# Plasmodium falciparum Uncharacterized protein (PF3D7_0725400) [Q8IBJ7]

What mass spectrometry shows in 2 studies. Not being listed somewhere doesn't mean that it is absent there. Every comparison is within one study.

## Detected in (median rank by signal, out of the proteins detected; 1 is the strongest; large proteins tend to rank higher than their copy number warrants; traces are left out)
• cultured cells (Plasmodium falciparum with Homo sapiens): no. 900 of 2500 (1 study)
• gametocytes: no. 2000 of 4300 (1 study)
• cultured cells: no. 2400 of 4200 (1 study)